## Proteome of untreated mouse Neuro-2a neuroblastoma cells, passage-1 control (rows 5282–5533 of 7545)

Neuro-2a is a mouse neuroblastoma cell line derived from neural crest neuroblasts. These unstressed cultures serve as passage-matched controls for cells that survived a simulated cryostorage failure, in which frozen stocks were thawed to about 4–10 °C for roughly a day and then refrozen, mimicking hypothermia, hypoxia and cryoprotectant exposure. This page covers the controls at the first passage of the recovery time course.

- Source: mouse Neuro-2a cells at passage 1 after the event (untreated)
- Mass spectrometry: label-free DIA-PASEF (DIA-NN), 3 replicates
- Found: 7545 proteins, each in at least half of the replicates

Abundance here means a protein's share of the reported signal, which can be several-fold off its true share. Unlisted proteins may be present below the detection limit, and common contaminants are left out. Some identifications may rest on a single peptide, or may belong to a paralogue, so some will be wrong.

Zinc finger CCCH domain-containing protein 3 (Zc3h3): 19 ppm; Sodium/hydrogen exchanger 6 (Slc9a6): 19 ppm; N(6)-adenosine-methyltransferase non-catalytic subunit METTL14 (Mettl14): 19 ppm; DNA (cytosine-5)-methyltransferase (Dnmt1): 19 ppm; HSPB1-associated protein 1 (Hspbap1): 19 ppm; Centrosomal protein of 97 kDa (Cep97): 19 ppm; Biogenesis of lysosome-related organelles complex 1 subunit 4 (Bloc1s4): 19 ppm; Mediator of RNA polymerase II transcription subunit 24 (Med24): 19 ppm; Sprouty-related, EVH1 domain-containing protein 2 (Spred2): 19 ppm; Suppressor of IKBKE 1 (Sike1): 19 ppm; Centromere protein S (Cenps): 19 ppm; Protocadherin gamma B1 (Pcdhgb1): 19 ppm; Rho GTPase-activating protein 39 (Arhgap39): 19 ppm; Tetratricopeptide repeat protein 9B (Ttc9b): 19 ppm; Signal transducer and activator of transcription 2 (Stat2): 19 ppm; N-acylethanolamine-hydrolyzing acid amidase (Naaa): 19 ppm; Protein TASOR (Tasor): 19 ppm; Inhibitor of growth protein 1 (Ing1): 19 ppm; Bromodomain-containing protein 9 (Brd9): 19 ppm; Rho GTPase-activating protein 35 (Arhgap35): 19 ppm; Protein phosphatase Slingshot homolog 2 (Ssh2): 19 ppm; Serine/threonine-protein kinase LATS1 (Lats1): 19 ppm; Sorbin and SH3 domain-containing protein 1 (Sorbs1): 19 ppm; p53 and DNA damage-regulated protein 1 (Pdrg1): 19 ppm; Transcription factor SPT20 homolog (Supt20h): 19 ppm; Cyclic AMP-dependent transcription factor ATF-7 (Atf7): 19 ppm; Cytoplasmic tRNA 2-thiolation protein 1 (Ctu1): 19 ppm; Dihydropyrimidinase-related protein 5 (Dpysl5): 19 ppm.
Pseudouridylate synthase RPUSD2 (Rpusd2): 19 ppm; Serine/threonine-protein kinase Nek9 (Nek9): 19 ppm; Arf-GAP with GTPase, ANK repeat and PH domain-containing protein 3 (Agap3/Agap1): 19 ppm; Zinc finger protein 106 (Znf106): 19 ppm; Dynein axonemal assembly factor 10 (Dnaaf10): 19 ppm; Alpha-1,6-mannosyl-glycoprotein 2-beta-N-acetylglucosaminyltransferase (Mgat2): 19 ppm; LIM domain-containing protein 2 (Limd2): 19 ppm; AHNAK nucleoprotein 2 (Ahnak2): 19 ppm; Large ribosomal subunit protein bL35m (Mrpl35): 19 ppm; WAS/WASL-interacting protein family member 2 (Wipf2): 19 ppm; Leucine-rich repeat-containing protein 57 (Lrrc57): 19 ppm; Growth arrest-specific protein 6 (Gas6): 19 ppm; Kinesin-like protein KIF14 (Kif14): 19 ppm; Centromere protein U (Cenpu): 19 ppm; Hepatocyte nuclear factor 1-beta (Hnf1b/Hmbox1/Hnf1a): 19 ppm; Cilia- and flagella-associated protein 36 (Cfap36): 19 ppm; Mediator of RNA polymerase II transcription subunit 25 (Med25): 19 ppm; Potassium channel tetramerisation domain-containing 17 (Kctd17): 19 ppm; Distal membrane-arm assembly complex protein 2 (Dmac2): 19 ppm; General transcription factor II-I repeat domain-containing protein 1 (Gtf2ird1): 19 ppm; Probable helicase senataxin (Setx): 19 ppm; GRAM domain-containing protein 4 (Gramd4): 19 ppm; H(+)/Cl(-) exchange transporter 7 (Clcn7): 19 ppm; Vezatin (Vezt): 19 ppm; tRNA pseudouridine synthase-like 1 (Pusl1): 19 ppm; Zinc finger protein 608 (Znf608): 19 ppm; Splicing factor YJU2 (Yju2): 19 ppm; Ligand-dependent nuclear receptor corepressor-like protein (Lcorl): 19 ppm.
Activity-dependent neuroprotector homeobox protein 2 (Adnp2): 19 ppm; UDP-N-acetylhexosamine pyrophosphorylase (Uap1): 19 ppm; Transcriptional repressor NF-X1 (Nfx1): 19 ppm; Zinc finger protein 235 (Znf235): 19 ppm; Queuine tRNA-ribosyltransferase catalytic subunit 1 (Qtrt1): 19 ppm; Transient receptor potential cation channel subfamily M member 7 (Trpm7): 19 ppm; E3 ubiquitin-protein ligase ZNRF2 (Znrf2): 19 ppm; DENN domain-containing protein 2A (Dennd2a): 19 ppm; Protein sprouty homolog 4 (Spry4): 19 ppm; Elongation factor-like GTPase 1 (Efl1): 19 ppm; Centrosomal protein of 57 kDa (Cep57): 19 ppm; Autophagy-related protein 13 (Atg13): 19 ppm; Glycerol kinase 5 (Gk5): 19 ppm; E3 ubiquitin-protein ligase RNF123 (Rnf123): 19 ppm, detected in 2 of 3; Cyclic AMP-dependent transcription factor ATF-4 (Atf4): 19 ppm; Microtubule-associated serine/threonine-protein kinase 4 (Mast4): 19 ppm; Cytosolic Fe-S cluster assembly factor NUBP2 (Nubp2): 19 ppm; Pleckstrin homology domain-containing family A member 2 (Plekha2): 19 ppm; Mitochondrial translation release factor in rescue (Mtrfr): 19 ppm; SNARE-associated protein Snapin (Snapin): 19 ppm; Death domain-associated protein 6 (Daxx): 19 ppm; Transmembrane 9 superfamily member 1 (Tm9sf1): 19 ppm; GTP-binding protein SAR1a (Sar1a): 19 ppm; Serine hydrolase BPHL (Bphl): 19 ppm; Zinc finger protein 639 (Znf639): 19 ppm; E3 ubiquitin-protein ligase MARCHF11 (Marchf11): 19 ppm; CXXC-type zinc finger protein 5 (Cxxc5): 19 ppm; Polyhomeotic-like protein 3 (Phc3): 19 ppm.
RIKEN cDNA 8030462N17 gene (8030462N17Rik): 19 ppm; DGAT1/2-independent enzyme synthesizing storage lipids (Tmem68): 19 ppm; Serine/threonine-protein phosphatase 6 regulatory ankyrin repeat subunit C (Ankrd52): 19 ppm; Enkurin domain-containing protein 1 (Enkd1): 19 ppm; Beta-1,4-galactosyltransferase 7 (B4galt7): 19 ppm; Protein FRA10AC1 homolog (Fra10ac1): 19 ppm; Rab3 GTPase-activating protein non-catalytic subunit (Rab3gap2): 19 ppm; Procollagen galactosyltransferase 2 (Colgalt2): 19 ppm; Kelch-like protein 29 (Klhl29): 19 ppm; Disco-interacting protein 2 homolog B (Dip2b): 19 ppm; Oxysterol-binding protein-related protein 6 (Osbpl6): 19 ppm; Merlin (Nf2): 19 ppm; Cyclin-dependent kinase 5 (Cdk5): 19 ppm; N-lysine methyltransferase SMYD2 (Smyd2): 19 ppm; UBX domain-containing protein 6 (Ubxn6): 19 ppm; Monocarboxylate transporter 7 (Slc16a6): 19 ppm; DNA-binding protein inhibitor ID-1 (Id1): 19 ppm; Cytosolic purine 5'-nucleotidase (Nt5c2): 19 ppm; Very long chain fatty acid elongase 7 (Elovl7): 19 ppm; Glycerol-3-phosphate acyltransferase 1, mitochondrial (Gpam): 19 ppm; Pleckstrin homology domain-containing family A member 6 (Plekha6): 19 ppm; Selenoprotein N (Selenon): 19 ppm; Microspherule protein 1 (Mcrs1): 19 ppm; Centromere protein T (Cenpt): 18 ppm; Centrosomal protein of 68 kDa (Cep68): 18 ppm; Biotin--protein ligase (Hlcs): 18 ppm; Thiosulfate sulfurtransferase/rhodanese-like domain-containing protein 3 (Tstd3): 18 ppm; Inositol 1,4,5-triphosphate receptor associated 1 (Irag1): 18 ppm.
Glucose 1,6-bisphosphate synthase (Pgm2l1): 18 ppm; Charged multivesicular body protein 2b (Chmp2b): 18 ppm; NAD-dependent protein deacylase sirtuin-6 (Sirt6): 18 ppm; Vang-like protein 2 (Vangl2): 18 ppm; ATP-dependent DNA helicase DDX11 (Ddx11): 18 ppm; AN1-type zinc finger protein 6 (Zfand6): 18 ppm; UPF0690 protein C1orf52 homolog (Q9CWU4): 18 ppm; Arfaptin-2 (Arfip2): 18 ppm; NAD-dependent protein deacetylase sirtuin-1 (Sirt1): 18 ppm; Choline transporter-like protein 2 (Slc44a2): 18 ppm; NAD-dependent protein deacylase sirtuin-5, mitochondrial (Sirt5): 18 ppm; Synaptotagmin-6 (Syt6): 18 ppm; Low-density lipoprotein receptor-related protein 12 (Lrp12): 18 ppm; Chondroitin sulfate synthase 1 (Chsy1): 18 ppm; E3 ubiquitin-protein ligase RNF216 (Rnf216): 18 ppm; Beta-centractin (Actr1b): 18 ppm; Survival motor neuron protein (Smn1): 18 ppm; Protein O-glucosyltransferase 3 (Poglut3): 18 ppm; Hamartin (Tsc1): 18 ppm; Ras-related protein Rab-22A (Rab22a): 18 ppm; RAF proto-oncogene serine/threonine-protein kinase (Raf1): 18 ppm; Kinesin-like protein KIFC3 (Kifc3): 18 ppm; Kinetochore-associated protein 1 (Kntc1): 18 ppm; Myotubularin-related protein 9 (Mtmr9): 18 ppm; TBC1 domain family member 9B (Tbc1d9b): 18 ppm; Tubulin alpha-8 chain (Tuba8): 18 ppm; Myocyte-specific enhancer factor 2D (Mef2d): 18 ppm; Zinc finger protein 629 (Znf629): 18 ppm.
Serine/threonine-protein kinase DCLK2 (Dclk2): 18 ppm; Ubinuclein-1 (Ubn1): 18 ppm; NEDD4 family-interacting protein 2 (Ndfip2): 18 ppm; Insulin-like growth factor-binding protein 7 (Igfbp7): 18 ppm; Peptidyl-prolyl cis-trans isomerase FKBP10 (Fkbp10): 18 ppm; Mitochondrial calcium uniporter regulator 1 (Mcur1): 18 ppm; Peroxisomal membrane protein PMP34 (Slc25a17): 18 ppm; Low-density lipoprotein receptor class A domain-containing protein 3 (Ldlrad3): 18 ppm; Microtubule-associated protein RP/EB family member 3 (Mapre3): 18 ppm; Disintegrin and metalloproteinase domain-containing protein 15 (Adam15): 18 ppm; MSL complex subunit 3 (Msl3): 18 ppm; Prostaglandin reductase-3 (Ptgr3): 18 ppm; Protein Smaug homolog 2 (Samd4b): 18 ppm; Ubiquitin-conjugating enzyme E2 Q1 (Ube2q1): 18 ppm; Zinc finger protein 512B (Zfp512b): 18 ppm; Rho GTPase-activating protein 12 (Arhgap12): 18 ppm; PDZ domain-containing protein 11 (Pdzd11): 18 ppm; RUN domain-containing protein 3B (Rundc3b): 18 ppm; Late secretory pathway protein AVL9 homolog (Avl9): 18 ppm; Ethylmalonyl-CoA decarboxylase (Echdc1): 18 ppm; IQ calmodulin-binding motif-containing protein 1 (Iqcb1): 18 ppm; Cadherin EGF LAG seven-pass G-type receptor 3 (Celsr3): 18 ppm; DNA-directed RNA polymerase III subunit RPC8 (Polr3h): 18 ppm; TSC22 domain family protein 2 (Tsc22d2): 18 ppm; Heat shock 70 kDa protein 4 (Hspa4): 18 ppm; Transcriptional-regulating factor 1 (Trerf1): 18 ppm; Deoxyribose-phosphate aldolase (Dera): 18 ppm; Tryptophan--tRNA ligase, mitochondrial (Wars2): 18 ppm.
Threonylcarbamoyladenosine tRNA methylthiotransferase (Cdkal1): 18 ppm; Perilipin-2 (Plin2): 18 ppm; DnaJ homolog subfamily B member 14 (Dnajb14): 18 ppm; Predicted gene 14391 (Gm14295): 18 ppm; Acyl-coenzyme A thioesterase THEM4 (Them4): 18 ppm; Attractin-like protein 1 (Atrnl1): 18 ppm; Beta-arrestin-1 (Arrb1): 18 ppm; Ribosome production factor 1 (Rpf1): 18 ppm; Osmosensitive cation channel TMEM63C (Tmem63c): 18 ppm; Retrotransposon-derived protein PEG10 (Peg10): 18 ppm; Tissue alpha-L-fucosidase (Fuca1): 18 ppm; Mediator of RNA polymerase II transcription subunit 14 (Med14): 18 ppm; LIM zinc-binding domain-containing Nebulette (Nebl): 18 ppm; Protein AF1q (Mllt11): 18 ppm, detected in 2 of 3; Transcription factor Sp1 (Sp1): 18 ppm; Bromo adjacent homology domain-containing 1 protein (Bahd1): 18 ppm; KAT8 regulatory NSL complex subunit 3 (Kansl3): 18 ppm; Zinc fingers and homeoboxes protein 1 (Zhx1): 18 ppm; Ribonuclease P protein subunit p30 (Rpp30): 18 ppm; Zinc finger protein 428 (Znf428): 18 ppm; IQ motif-containing GTPase-activating protein 3 (Iqgap3): 18 ppm; SKA complex subunit 3 (Ska3): 18 ppm; Rho guanine nucleotide exchange factor 18 (Arhgef18): 18 ppm; Y+L amino acid transporter 2 (Slc7a6): 18 ppm; Ankyrin repeat domain-containing protein 10 (Ankrd10): 18 ppm; DNA-binding protein SATB1 (Satb1/Satb2): 18 ppm; DNA excision repair protein ERCC-6 (Ercc6): 18 ppm; Protein DOP1A (Dop1a): 18 ppm.
ARF GTPase-activating protein GIT2 (Git2): 18 ppm; Histone lysine demethylase PHF8 (Phf8): 18 ppm; Centromere protein R (Itgb3bp): 18 ppm; WD and tetratricopeptide repeats protein 1 (Wdtc1): 18 ppm; Protein BEX2 (Bex2): 18 ppm; Probable E3 ubiquitin-protein ligase HERC4 (Herc4): 18 ppm; ARL14 effector protein (Arl14ep): 18 ppm; Large ribosomal subunit protein bL20m (Mrpl20): 18 ppm; Lysine-specific demethylase 6A (Kdm6a): 18 ppm; Probable JmjC domain-containing histone demethylation protein 2C (Jmjd1c): 18 ppm; Zinc finger protein castor homolog 1 (Casz1): 18 ppm; Golgi membrane protein 1 (Golm1): 18 ppm; Biogenesis of lysosome-related organelles complex 1 subunit 5 (Bloc1s5): 18 ppm; NHL repeat-containing protein 3 (Nhlrc3): 18 ppm; Lysine-specific demethylase 5C (Kdm5c): 18 ppm; Zinc fingers and homeoboxes protein 3 (Zhx3): 18 ppm; Protein lin-9 homolog (Lin9): 18 ppm; DISP complex protein LRCH3 (Lrch3/Lrch1): 18 ppm; Lysosomal-associated transmembrane protein 4A (Laptm4a): 18 ppm; Tyrosine-protein kinase Fer (Fer/Fes): 18 ppm; Leukocyte receptor cluster member 8 homolog (Leng8): 18 ppm; Endoplasmic reticulum membrane sensor NFE2L1 (Nfe2l1): 18 ppm; Protein O-mannosyl-transferase 1 (Pomt1): 18 ppm; Mitochondrial ubiquitin ligase activator of NFKB 1 (Mul1): 18 ppm; Methylthioribulose-1-phosphate dehydratase (Apip): 18 ppm; Constitutive coactivator of PPAR-gamma-like protein 2 (Fam120c): 18 ppm; Protein FAM107B (Fam107b): 18 ppm; Transient receptor potential cation channel subfamily M member 1 (Trpm1): 18 ppm.
Centrosomal protein of 162 kDa (Cep162): 17 ppm; N-acetylgalactosamine kinase (Galk2): 17 ppm; Transcription factor E2-alpha (Tcf3): 17 ppm; Pseudouridylate synthase TRUB2, mitochondrial (Trub2): 17 ppm; Steroid receptor RNA activator 1 (Sra1): 17 ppm; Protein regulator of cytokinesis 1 (Prc1): 17 ppm; Programmed cell death protein 7 (Pdcd7): 17 ppm; Conserved oligomeric Golgi complex subunit 8 (Cog8): 17 ppm; Trophoblast glycoprotein-like (Tpbgl): 17 ppm; Speckle targeted PIP5K1A-regulated poly(A) polymerase (Tut1): 17 ppm; Transmembrane and coiled-coil domains protein 1 (Tmcc1): 17 ppm; Terminal uridylyltransferase 7 (Tut7): 17 ppm; THAP domain-containing protein 1 (Thap1): 17 ppm; Furin (Furin): 17 ppm; Serine/threonine-protein kinase 10 (Stk10): 17 ppm; PAN2-PAN3 deadenylation complex subunit Pan3 (Pan3): 17 ppm; Glutamine amidotransferase-like class 1 domain-containing protein 1 (Gatd1): 17 ppm; Proteasome assembly chaperone 4 (Psmg4): 17 ppm; Protein TANC2 (Tanc2): 17 ppm; Deformed epidermal autoregulatory factor 1 homolog (Deaf1): 17 ppm; N-alpha-acetyltransferase 16, NatA auxiliary subunit (Naa16): 17 ppm; Deoxyribonuclease TATDN1 (Tatdn1): 17 ppm; Transcription initiation factor TFIID subunit 2 (Taf2): 17 ppm; RNA ligase 1 (Rlig1): 17 ppm; Gigaxonin (Gan): 17 ppm; E3 ubiquitin-protein ligase MARCHF6 (Marchf6): 17 ppm; Centrosomal protein of 120 kDa (Cep120): 17 ppm; Spermatogenesis- and oogenesis-specific basic helix-loop-helix-containing protein 2 (Sohlh2): 17 ppm.